## Rattus norvegicus B4galt1, Beta-1,4-galactosyltransferase

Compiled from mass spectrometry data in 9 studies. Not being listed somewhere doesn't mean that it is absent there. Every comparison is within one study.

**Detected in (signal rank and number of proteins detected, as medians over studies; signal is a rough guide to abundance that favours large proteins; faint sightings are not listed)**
  prostate  rank 570 of 3900 (1 study)
  submandibular gland  rank 650 of 4700 (1 study)
  urine  rank 1000 of 1900 (1 study)
  bone marrow mesenchymal stromal cells  rank 3100 of 7300 (1 study)
  INS-1E cells  rank 4300 of 10000 (1 study)
  atrial cardiomyocytes  rank 3000 of 4400 (1 study)

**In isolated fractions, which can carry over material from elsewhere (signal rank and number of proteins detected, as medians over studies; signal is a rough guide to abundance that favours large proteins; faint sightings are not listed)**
  L6 myoblasts, membranes  rank 1800 of 6200 (1 study)
  INS-1E cells, membranes  rank 2600 of 9300 (1 study)

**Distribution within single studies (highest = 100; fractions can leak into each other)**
  fractions of INS-1E cells: membranes 100, nucleus 83, whole 47, cytoplasm 3

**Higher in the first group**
  NHE6 knockout vs wild type [hippocampus of young (1.5-month-old) male rats]: 3.1× (n=7)

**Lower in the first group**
  thapsigargin 200 nM (24 h) vs untreated [rat INS-1E insulinoma cells]: 1.4× (n=2)
  1 day of differentiation vs undifferentiated myoblasts [membrane-enriched fraction of rat L6 myoblast cell line differentiated into myotubes]: 1.5× (n=3)
  3 days of differentiation vs undifferentiated myoblasts [membrane-enriched fraction of rat L6 myoblast cell line differentiated into myotubes]: 2.2× (n=3)
  7-day myotubes vs undifferentiated myoblasts [membrane-enriched fraction of rat L6 myoblast cell line differentiated into myotubes]: 3.3× (n=3)

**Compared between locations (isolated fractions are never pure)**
  cytoplasm vs total lysate [Rattus norvegicus INS-1E cells]: 27× lower (n=3)
  membrane fraction vs total lysate [Rattus norvegicus INS-1E cells]: 1.8× higher (n=3)
  nucleus vs total lysate [Rattus norvegicus INS-1E cells]: 1.6× higher (n=3)